# EG:25E8.1 protein (GRP170) in Drosophila melanogaster

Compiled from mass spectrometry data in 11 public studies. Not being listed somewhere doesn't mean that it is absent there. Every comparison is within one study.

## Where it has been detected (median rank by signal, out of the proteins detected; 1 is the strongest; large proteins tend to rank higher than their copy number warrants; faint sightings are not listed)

* S2 cells; no. 120 of 1400 (1 study)
* S2 cells (Drosophila melanogaster with Cricket paralysis virus); no. 120 of 1400 (1 study)
* testis; no. 270 of 5700 (1 study)
* embryo; no. 240 of 1600 (1 study)
* prepupa; no. 510 of 6900 (1 study)
* larva; no. 570 of 5100 (2 studies, 460 to 680)
* flight muscle; no. 420 of 2200 (1 study)
* whole body; no. 720 of 4300 (2 studies, 380 to 1100)
* head; no. 1200 of 5100 (2 studies, 1100 to 1300)

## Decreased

* POLγ exonuclease-deficient mtDNA mutator vs tamas wild-type control — fat body of third instar Drosophila melanogaster larvae — 1.6× (n=4)

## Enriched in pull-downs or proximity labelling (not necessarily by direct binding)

* anti-BRP immunoprecipitation vs IgG control — immunoprecipitates from synaptosome preparations of adult Drosophila melanogaster heads — 12× (n=4)
* dSTING-MiniTurbo pull-down vs EGFP control — streptavidin pull-downs of biotinylated proteins from Drosophila S2 cells — 22× (n=6)